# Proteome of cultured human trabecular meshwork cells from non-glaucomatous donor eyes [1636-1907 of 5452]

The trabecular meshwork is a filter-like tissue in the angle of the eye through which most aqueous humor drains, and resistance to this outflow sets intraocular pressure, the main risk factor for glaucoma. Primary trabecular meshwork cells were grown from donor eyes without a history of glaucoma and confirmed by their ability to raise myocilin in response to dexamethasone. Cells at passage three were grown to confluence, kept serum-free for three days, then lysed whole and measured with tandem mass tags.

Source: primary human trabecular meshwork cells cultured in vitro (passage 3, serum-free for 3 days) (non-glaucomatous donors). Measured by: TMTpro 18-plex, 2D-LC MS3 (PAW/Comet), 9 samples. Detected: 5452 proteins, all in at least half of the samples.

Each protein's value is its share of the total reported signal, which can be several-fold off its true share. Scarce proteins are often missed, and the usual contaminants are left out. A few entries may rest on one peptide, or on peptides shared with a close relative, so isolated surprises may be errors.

• Liprin-beta-1 (PPFIBP1) — 89 ppm
• Interleukin-6 receptor subunit beta (IL6ST) — 89 ppm
• Unconventional myosin-IXb (MYO9B) — 89 ppm
• Cadherin-6 (CDH6) — 89 ppm
• Endoplasmic reticulum membrane protein complex subunit 7 (EMC7) — 89 ppm
• V-type proton ATPase 116 kDa subunit a 3 (TCIRG1) — 89 ppm
• Nucleoporin p54 (NUP54) — 89 ppm
• Nibrin (NBN) — 89 ppm
• Golgi resident protein GCP60 (ACBD3) — 89 ppm
• keratin 19, type I, cytoskeletal (CONT_074) — 89 ppm
• Tetratricopeptide repeat protein 13 (TTC13) — 89 ppm
• Thioredoxin-like protein 1 (TXNL1) — 88 ppm
• Outer mitochondrial transmembrane helix translocase (ATAD1) — 88 ppm
• Ribosome quality control complex subunit NEMF (NEMF) — 88 ppm
• Sorting nexin-12 (SNX12) — 88 ppm
• Rap1 GTPase-GDP dissociation stimulator 1 (RAP1GDS1) — 88 ppm
• Dolichyl-diphosphooligosaccharide--protein glycosyltransferase subunit MAGT1 (MAGT1) — 88 ppm
• Maspardin (SPG21) — 88 ppm
• Histone-arginine methyltransferase CARM1 (CARM1) — 88 ppm
• Large ribosomal subunit protein uL11m (MRPL11) — 88 ppm
• ATP synthase F(0) complex subunit f, mitochondrial (ATP5MF) — 88 ppm
• Large ribosomal subunit protein uL1m (MRPL1) — 88 ppm
• PRKC apoptosis WT1 regulator protein (PAWR) — 88 ppm
• S-phase kinase-associated protein 1 (SKP1) — 88 ppm
• Heat shock 70 kDa protein 4L (HSPA4L) — 88 ppm
• Twinfilin-2 (TWF2) — 88 ppm
• Cystatin-B (CSTB) — 88 ppm
• Metal cation symporter ZIP14 (SLC39A14) — 88 ppm
• Eukaryotic translation initiation factor 4 gamma 3 (EIF4G3) — 88 ppm
• STE20-like serine/threonine-protein kinase (SLK) — 88 ppm
• Neutral amino acid transporter B(0) (SLC1A5) — 87 ppm
• Integral membrane protein 2B (ITM2B) — 87 ppm
• 1-phosphatidylinositol 4,5-bisphosphate phosphodiesterase delta-3 (PLCD3) — 87 ppm
• Small ribosomal subunit protein mS23 (MRPS23) — 87 ppm
• Small ribosomal subunit protein uS9m (MRPS9) — 87 ppm
• Carnitine O-palmitoyltransferase 2, mitochondrial (CPT2) — 87 ppm
• 3-ketodihydrosphingosine reductase (KDSR) — 87 ppm
• Synaptobrevin homolog YKT6 (YKT6) — 87 ppm
• GPI-anchor transamidase component GPAA1 (GPAA1) — 87 ppm
• Endoplasmic reticulum lectin 1 (ERLEC1) — 87 ppm
• Probable aminopeptidase NPEPL1 (NPEPL1) — 87 ppm
• Myotubularin-related protein 5 (SBF1) — 87 ppm
• Synaptojanin-1 (SYNJ1) — 87 ppm
• Cleavage and polyadenylation specificity factor subunit 6 (CPSF6) — 87 ppm
• Heat shock-related 70 kDa protein 2 (HSPA2) — 87 ppm
• RNA-binding protein 28 (RBM28) — 87 ppm
• Xaa-Pro aminopeptidase 1 (XPNPEP1) — 87 ppm
• Chitinase domain-containing protein 1 (CHID1) — 86 ppm
• DNA replication licensing factor MCM3 (MCM3) — 86 ppm
• Mitochondrial import receptor subunit TOM20 homolog (TOMM20) — 86 ppm
• ELMO domain-containing protein 2 (ELMOD2) — 86 ppm
• Pyruvate dehydrogenase phosphatase regulatory subunit, mitochondrial (PDPR) — 86 ppm
• Inositol polyphosphate 5-phosphatase K (INPP5K) — 86 ppm
• Short/branched chain specific acyl-CoA dehydrogenase, mitochondrial (ACADSB) — 86 ppm
• Importin subunit alpha-4 (KPNA3) — 86 ppm
• Adenosine 5'-monophosphoramidase HINT2 (HINT2) — 85 ppm
• Annexin A7 (ANXA7) — 85 ppm
• Deoxynucleoside triphosphate triphosphohydrolase SAMHD1 (SAMHD1) — 85 ppm
• Desmoglein-2 (DSG2) — 85 ppm
• Double-stranded RNA-binding protein Staufen homolog 2 (STAU2) — 85 ppm
• NADH dehydrogenase [ubiquinone] 1 alpha subcomplex subunit 2 (NDUFA2) — 85 ppm
• Rho guanine nucleotide exchange factor 7 (ARHGEF7) — 85 ppm
• Erbin (ERBIN) — 85 ppm
• Secernin-1 (SCRN1) — 85 ppm
• Enoyl-CoA delta isomerase 1, mitochondrial (ECI1) — 85 ppm
• Heterogeneous nuclear ribonucleoprotein L-like (HNRNPLL) — 85 ppm
• CD2-associated protein (CD2AP) — 85 ppm
• NADH dehydrogenase [ubiquinone] 1 beta subcomplex subunit 3 (NDUFB3) — 85 ppm
• Protein SON (SON) — 85 ppm
• Alpha-mannosidase 2 (MAN2A1) — 85 ppm
• Protein RRP5 homolog (PDCD11) — 85 ppm
• Inactive tyrosine-protein kinase PEAK1 (PEAK1) — 84 ppm
• PH and SEC7 domain-containing protein 3 (PSD3) — 84 ppm
• SUN domain-containing protein 1 (SUN1) — 84 ppm
• H(+)/Cl(-) exchange transporter 7 (CLCN7) — 84 ppm
• NSFL1 cofactor p47 (NSFL1C) — 84 ppm
• Macrophage-capping protein (CAPG) — 84 ppm
• Proteasome subunit beta type-2 (PSMB2) — 84 ppm
• NADH dehydrogenase [ubiquinone] 1 alpha subcomplex subunit 13 (NDUFA13) — 84 ppm
• Exocyst complex component 4 (EXOC4) — 84 ppm
• Phospholipid hydroperoxide glutathione peroxidase GPX4 (GPX4) — 84 ppm
• Tyrosine-protein phosphatase non-receptor type 11 (PTPN11) — 84 ppm
• ARF GTPase-activating protein GIT2 (GIT2) — 83 ppm
• Nucleotide exchange factor SIL1 (SIL1) — 83 ppm
• Elongin-B (ELOB) — 83 ppm
• Guanine nucleotide-binding protein-like 3 (GNL3) — 83 ppm
• (M34225) cytokeratin 8 (CONT_071) — 83 ppm
• Quinone oxidoreductase PIG3 (TP53I3) — 83 ppm
• Junction plakoglobin (JUP) — 83 ppm
• Tyrosine--tRNA ligase, mitochondrial (YARS2) — 83 ppm
• Dynactin subunit 4 (DCTN4) — 83 ppm
• Mitochondrial antiviral-signaling protein (MAVS) — 82 ppm
• Ankyrin repeat domain-containing protein 13A (ANKRD13A) — 82 ppm
• Large ribosomal subunit protein mL62 (MRPL58) — 82 ppm
• Solute carrier family 12 member 7 (SLC12A7) — 82 ppm
• CAP-Gly domain-containing linker protein 2 (CLIP2) — 82 ppm
• Biliverdin reductase A (BLVRA) — 82 ppm
• Cullin-5 (CUL5) — 82 ppm
• Voltage-gated monoatomic cation channel TMEM109 (TMEM109) — 82 ppm
• Microtubule-associated protein 1S (MAP1S) — 82 ppm
• Nuclear pore complex protein Nup160 (NUP160) — 82 ppm
• Cysteine and histidine-rich domain-containing protein 1 (CHORDC1) — 82 ppm
• Mitochondrial dicarboxylate carrier (SLC25A10) — 81 ppm
• Protein phosphatase 1 regulatory subunit 7 (PPP1R7) — 81 ppm
• Vacuolar protein sorting-associated protein 33A (VPS33A) — 81 ppm
• Nuclear pore complex protein Nup155 (NUP155) — 81 ppm
• Pyruvate dehydrogenase protein X component, mitochondrial (PDHX) — 81 ppm
• DnaJ homolog subfamily C member 7 (DNAJC7) — 81 ppm
• ADP-ribosylation factor-like protein 8B (ARL8B) — 81 ppm
• Periplakin (PPL) — 81 ppm
• ATP-binding cassette sub-family D member 1 (ABCD1) — 81 ppm
• Ribonucleoside-diphosphate reductase large subunit (RRM1) — 81 ppm
• NAD(P)H-hydrate epimerase (NAXE) — 81 ppm
• Leucine-rich repeat-containing protein 47 (LRRC47) — 81 ppm
• Ragulator complex protein LAMTOR1 (LAMTOR1) — 80 ppm
• Structural maintenance of chromosomes protein 2 (SMC2) — 80 ppm
• Ubiquitin-like domain-containing CTD phosphatase 1 (UBLCP1) — 80 ppm
• CLIP-associating protein 1 (CLASP1) — 80 ppm
• Dual specificity mitogen-activated protein kinase kinase 2 (MAP2K2) — 80 ppm
• Antigen peptide transporter 1 (TAP1) — 80 ppm
• H/ACA ribonucleoprotein complex subunit 1 (GAR1) — 80 ppm
• Elongation factor-like GTPase 1 (EFL1) — 80 ppm
• Golgin subfamily A member 5 (GOLGA5) — 80 ppm
• Tetraspanin-3 (TSPAN3) — 80 ppm
• Unconventional myosin-Va (MYO5A) — 80 ppm
• TBC1 domain family member 2A (TBC1D2) — 79 ppm
• Double-strand break repair protein MRE11 (MRE11) — 79 ppm
• Kinesin-like protein KIF23 (KIF23) — 79 ppm
• Plasma alpha-L-fucosidase (FUCA2) — 79 ppm
• Microsomal glutathione S-transferase 1 (MGST1) — 79 ppm
• Solute carrier family 2, facilitated glucose transporter member 1 (SLC2A1) — 79 ppm
• NADH dehydrogenase [ubiquinone] 1 alpha subcomplex subunit 12 (NDUFA12) — 79 ppm
• Ragulator complex protein LAMTOR2 (LAMTOR2) — 79 ppm
• Unconventional myosin-Ie (MYO1E) — 79 ppm
• Acyl-CoA synthetase short-chain family member 3, mitochondrial (ACSS3) — 79 ppm
• Transforming protein RhoA (RHOA) — 79 ppm
• Protein sel-1 homolog 1 (SEL1L) — 79 ppm
• Phospholipid-transporting ATPase IG (ATP11C) — 79 ppm
• Propionyl-CoA carboxylase beta chain, mitochondrial (PCCB) — 79 ppm
• Phospholipase A-2-activating protein (PLAA) — 79 ppm
• Protein kinase C and casein kinase substrate in neurons protein 2 (PACSIN2) — 79 ppm
• Serine/threonine-protein kinase OSR1 (OXSR1) — 79 ppm
• Delta-aminolevulinic acid dehydratase (ALAD) — 78 ppm
• Cathepsin Z (CTSZ) — 78 ppm
• Scaffold attachment factor B1 (SAFB) — 78 ppm
• U4/U6 small nuclear ribonucleoprotein Prp4 (PRPF4) — 78 ppm
• Cysteine desulfurase (NFS1) — 78 ppm
• Endophilin-B1 (SH3GLB1) — 78 ppm
• Deoxyribonuclease-2-alpha (DNASE2) — 78 ppm
• 3-mercaptopyruvate sulfurtransferase (MPST) — 78 ppm
• Sarcolemmal membrane-associated protein (SLMAP) — 78 ppm
• RRP12-like protein (RRP12) — 78 ppm
• Ribosomal protein S6 kinase alpha-3 (RPS6KA3) — 78 ppm
• Ubiquitin recognition factor in ER-associated degradation protein 1 (UFD1) — 78 ppm
• Ribonucleoside-diphosphate reductase subunit M2 B (RRM2B) — 78 ppm
• G-rich sequence factor 1 (GRSF1) — 78 ppm
• Peptidyl-prolyl cis-trans isomerase H (PPIH) — 78 ppm
• D-glutamate cyclase, mitochondrial (DGLUCY) — 78 ppm
• NADH dehydrogenase [ubiquinone] iron-sulfur protein 8, mitochondrial (NDUFS8) — 77 ppm
• Large ribosomal subunit protein uL16m (MRPL16) — 77 ppm
• Unconventional myosin-XVIIIa (MYO18A) — 77 ppm
• CDGSH iron-sulfur domain-containing protein 1 (CISD1) — 77 ppm
• Reversion-inducing cysteine-rich protein with Kazal motifs (RECK) — 77 ppm
• RNA-binding protein FXR1 (FXR1) — 77 ppm
• Heterogeneous nuclear ribonucleoprotein H2 (HNRNPH2) — 77 ppm
• Probable cysteine--tRNA ligase, mitochondrial (CARS2) — 77 ppm
• Tubulin beta-4B chain (TUBB4B) — 77 ppm
• Putative small nuclear ribonucleoprotein G-like protein 15 (SNRPGP15) — 77 ppm
• Metalloproteinase inhibitor 2 (TIMP2) — 77 ppm
• COP9 signalosome complex subunit 5 (COPS5) — 77 ppm
• Phosphatidylinositol transfer protein alpha isoform (PITPNA) — 77 ppm
• 2-oxoisovalerate dehydrogenase subunit alpha, mitochondrial (BCKDHA) — 77 ppm
• Serine/threonine-protein phosphatase PP1-alpha catalytic subunit (PPP1CA) — 77 ppm
• Beta-catenin-like protein 1 (CTNNBL1) — 77 ppm
• Kynurenine--oxoglutarate transaminase 3 (KYAT3) — 76 ppm
• Polyadenylate-binding protein 4 (PABPC4) — 76 ppm
• Vesicle transport through interaction with t-SNAREs homolog 1B (VTI1B) — 76 ppm
• Laminin subunit beta-2 (LAMB2) — 76 ppm
• Synaptogyrin-2 (SYNGR2) — 76 ppm
• Chloride channel CLIC-like protein 1 (CLCC1) — 76 ppm
• Leucine--tRNA ligase, mitochondrial (LARS2) — 76 ppm
• Prefoldin subunit 2 (PFDN2) — 76 ppm
• Phosphatidylinositol 4-phosphate 3-kinase C2 domain-containing subunit alpha (PIK3C2A) — 76 ppm
• Paraspeckle component 1 (PSPC1) — 76 ppm
• Small ribosomal subunit protein eS28 (RPS28) — 76 ppm
• von Willebrand factor A domain-containing protein 8 (VWA8) — 76 ppm
• Sigma non-opioid intracellular receptor 1 (SIGMAR1) — 76 ppm
• Sigma intracellular receptor 2 (TMEM97) — 76 ppm
• Engulfment and cell motility protein 2 (ELMO2) — 76 ppm
• Signal transducing adapter molecule 1 (STAM) — 75 ppm
• Small ribosomal subunit protein uS5m (MRPS5) — 75 ppm
• Monocarboxylate transporter 1 (SLC16A1) — 75 ppm
• Small ubiquitin-related modifier 1 (SUMO1) — 75 ppm
• Small ribosomal subunit protein uS15m (MRPS15) — 75 ppm
• Calcium homeostasis modulator protein 5 (CALHM5) — 75 ppm
• Protein phosphatase 1 regulatory subunit 12B (PPP1R12B) — 75 ppm
• Myc box-dependent-interacting protein 1 (BIN1) — 75 ppm
• Signal transducer and activator of transcription 5B (STAT5B) — 75 ppm
• Tax1-binding protein 1 (TAX1BP1) — 75 ppm
• Mitochondrial outer membrane protein SLC25A46 (SLC25A46) — 75 ppm
• Delta-sarcoglycan (SGCD) — 75 ppm
• Clathrin light chain B (CLTB) — 75 ppm
• Actin-related protein 10 (ACTR10) — 75 ppm
• Squalene monooxygenase (SQLE) — 75 ppm
• D-glucuronyl C5-epimerase (GLCE) — 75 ppm
• DCC-interacting protein 13-beta (APPL2) — 75 ppm
• Small nuclear ribonucleoprotein E (SNRPE) — 74 ppm
• Trafficking protein particle complex subunit 8 (TRAPPC8) — 74 ppm
• TGF-beta receptor type-2 (TGFBR2) — 74 ppm
• Transmembrane protein 33 (TMEM33) — 74 ppm
• Large ribosomal subunit protein bL12m (MRPL12) — 74 ppm
• Ubiquitin conjugation factor E4 A (UBE4A) — 74 ppm
• Protein O-glucosyltransferase 1 (POGLUT1) — 74 ppm
• Synaptopodin (SYNPO) — 74 ppm
• Fibroblast growth factor 2 (FGF2) — 74 ppm
• Heme-binding protein 2 (HEBP2) — 74 ppm
• DNA-directed RNA polymerase II subunit RPB2 (POLR2B) — 74 ppm
• Glutathione synthetase (GSS) — 73 ppm
• Sulfite oxidase, mitochondrial (SUOX) — 73 ppm
• Cell division cycle and apoptosis regulator protein 1 (CCAR1) — 73 ppm
• Alpha-crystallin A chain (CRYAA) — 73 ppm
• NEDD8-conjugating enzyme Ubc12 (UBE2M) — 73 ppm
• Chromodomain-helicase-DNA-binding protein 4 (CHD4) — 73 ppm
• Probable arginine--tRNA ligase, mitochondrial (RARS2) — 73 ppm
• U2 snRNP-associated SURP motif-containing protein (U2SURP) — 73 ppm
• Large ribosomal subunit protein eL37 (RPL37) — 73 ppm
• Vam6/Vps39-like protein (VPS39) — 73 ppm
• STE20/SPS1-related proline-alanine-rich protein kinase (STK39) — 73 ppm
• NADH dehydrogenase [ubiquinone] 1 beta subcomplex subunit 6 (NDUFB6) — 73 ppm
• Inositol monophosphatase 1 (IMPA1) — 73 ppm
• Disintegrin and metalloproteinase domain-containing protein 10 (ADAM10) — 73 ppm
• Omega-amidase NIT2 (NIT2) — 73 ppm
• SWI/SNF complex subunit SMARCC2 (SMARCC2) — 73 ppm
• WW domain-binding protein 2 (WBP2) — 72 ppm
• Cellular retinoic acid-binding protein 2 (CRABP2) — 72 ppm
• SUMO-activating enzyme subunit 1 (SAE1) — 72 ppm
• Alpha-N-acetylglucosaminidase (NAGLU) — 72 ppm
• Cysteine and glycine-rich protein 2 (CSRP2) — 72 ppm
• pre-rRNA 2'-O-ribose RNA methyltransferase FTSJ3 (FTSJ3) — 72 ppm
• CUGBP Elav-like family member 2 (CELF2) — 72 ppm
• Collagen alpha-2(VIII) chain (COL8A2) — 72 ppm
• Mitochondrial inner membrane protein OXA1L (OXA1L) — 72 ppm
• Sodium/hydrogen exchanger 1 (SLC9A1) — 72 ppm
• Putative divalent cation/proton antiporter TMEM165 (TMEM165) — 72 ppm
• Activating signal cointegrator 1 (TRIP4) — 72 ppm
• Serine/threonine-protein kinase WNK1 (WNK1) — 72 ppm
• Transcription elongation regulator 1 (TCERG1) — 72 ppm
• Huntingtin-interacting protein 1 (HIP1) — 72 ppm
• Transformer-2 protein homolog alpha (TRA2A) — 72 ppm
• Diablo IAP-binding mitochondrial protein (DIABLO) — 72 ppm
• Acyl-CoA dehydrogenase family member 11 (ACAD11) — 72 ppm
• Rho GTPase-activating protein 17 (ARHGAP17) — 72 ppm
• Ras-related protein Rap-2b (RAP2B) — 72 ppm
• Ubiquitin carboxyl-terminal hydrolase isozyme L5 (UCHL5) — 72 ppm
• mRNA turnover protein 4 homolog (MRTO4) — 72 ppm
• Peroxiredoxin-like 2A (PRXL2A) — 72 ppm
• Formin-binding protein 1 (FNBP1) — 71 ppm
• Tissue alpha-L-fucosidase (FUCA1) — 71 ppm
• Mitotic checkpoint protein BUB3 (BUB3) — 71 ppm
• Geranylgeranyl transferase type-2 subunit alpha (RABGGTA) — 71 ppm
• Chitobiosyldiphosphodolichol beta-mannosyltransferase (ALG1) — 71 ppm
• NEDD8-activating enzyme E1 catalytic subunit (UBA3) — 71 ppm
• Receptor-type tyrosine-protein phosphatase gamma (PTPRG) — 71 ppm
• Glutathione S-transferase LANCL1 (LANCL1) — 71 ppm
• Branched-chain-amino-acid aminotransferase, mitochondrial (BCAT2) — 71 ppm
• Large ribosomal subunit protein mL46 (MRPL46) — 71 ppm
• Acetyl-coenzyme A synthetase, cytoplasmic (ACSS2) — 71 ppm
• Tissue-type plasminogen activator (PLAT) — 71 ppm
• Contactin-associated protein 1 (CNTNAP1) — 71 ppm
• Importin subunit alpha-7 (KPNA6) — 70 ppm
• Phosphofurin acidic cluster sorting protein 1 (PACS1) — 70 ppm
• Small ubiquitin-related modifier 2 (SUMO2) — 70 ppm